Chaetomium thermophilum Amidophosphoribosyltransferase (CTHT_0062440)

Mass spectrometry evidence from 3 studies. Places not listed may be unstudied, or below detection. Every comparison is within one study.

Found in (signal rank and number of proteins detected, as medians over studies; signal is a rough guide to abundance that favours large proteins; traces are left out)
  mycelium | rank 580 of 3700 (1 study)
  cultured cells | rank 770 of 5000 (1 study)

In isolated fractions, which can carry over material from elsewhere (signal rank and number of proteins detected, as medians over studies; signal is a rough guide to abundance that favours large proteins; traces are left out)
  cultured cells, high-molecular-weight SEC fractions | rank 270 of 3000 (1 study)